# Zymomonas mobilis histidine kinase (ZMO0880)

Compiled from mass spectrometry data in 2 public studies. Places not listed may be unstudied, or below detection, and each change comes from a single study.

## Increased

cell pellets of Zymomonas mobilis ZM4 expressing Caulobacter crescentus glycosyl hydrolase GH3 | cellobiose-adapted growth vs glucose growth | 1.8-fold (n=3)
Zymomonas mobilis ZM4 cultures grown anaerobically | 0.6 M ethanol vs untreated minimal medium | 2-fold (n=3)
Zymomonas mobilis ZM4 cultures grown anaerobically | 0.8 M ethanol vs untreated minimal medium | 2-fold (n=3)